arf-3 ADP-Ribosylation Factor related in Caenorhabditis elegans

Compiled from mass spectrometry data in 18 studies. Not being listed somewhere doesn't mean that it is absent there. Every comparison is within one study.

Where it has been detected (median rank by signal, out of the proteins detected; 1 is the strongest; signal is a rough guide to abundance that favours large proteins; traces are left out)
- young adult | #310 of 4900 (3 studies, 310 to 1300)
- whole animal | #370 of 2200 (3 studies, 82 to 1100)
- whole body | #560 of 4900 (4 studies, 410 to 670)
- larva | #510 of 3300 (1 study)
- dauer larva | #660 of 3100 (1 study)
- intestine | #560 of 2100 (1 study)
- adult worm | #580 of 2100 (1 study)
- gonad | #890 of 2500 (1 study)
- whole organism | #1100 of 3800 (3 studies, 720 to 1500)

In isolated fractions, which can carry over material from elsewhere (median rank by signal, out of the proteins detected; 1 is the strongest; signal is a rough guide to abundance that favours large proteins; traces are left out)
- whole-animal lysate, soluble fraction | #390 of 4000 (1 study)

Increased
- adult day 5 vs adult day 1 [single whole adult Caenorhabditis elegans worms]: 1.6-fold (n=11)
- mobility class C vs mobility class B [single whole aged Caenorhabditis elegans worms]: 1.8-fold (n=10)
- added Hsp16.2 vs no added chaperone [insoluble fraction of lysate from non-synchronized hsp-17 deletion Caenorhabditis elegans heated at 37 °C]: 2.2-fold (n=4)
- added Sip1 vs no added chaperone [insoluble fraction of lysate from non-synchronized hsp-17 deletion Caenorhabditis elegans heated at 37 °C]: 19-fold (n=4)

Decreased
- added Sip1 vs no added chaperone [soluble fraction of lysate from non-synchronized hsp-17 deletion Caenorhabditis elegans heated at 37 °C]: 1.7-fold (n=4)
- adult day 12 vs adult day 2, both control RNAi [whole adult Caenorhabditis elegans worms fed E. coli HT115]: 1.6-fold (n=5)

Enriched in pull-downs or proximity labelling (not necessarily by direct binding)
- Sip1 pull-down vs pre-immune serum control, at 20 °C [antiserum co-immunoprecipitations from lysate of mixed-stage Caenorhabditis elegans worms]: quantified only in Sip1 20 °C (n=3)
- TurboID::NPP-14 pull-down vs TurboID::PIE-1 3'UTR control [TurboID proximity-labelling pull-downs from adult Caenorhabditis elegans]: 2.8-fold (n=3)

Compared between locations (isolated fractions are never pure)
- gonad vs intestine, single-worm tissue [Caenorhabditis elegans]: 2.9-fold lower (n=6)
- gonad vs intestine, tissue pooled from five worms [Caenorhabditis elegans]: 2.5-fold lower (n=4)
- gonad vs intestine [Caenorhabditis elegans]: 3-fold lower (n=3)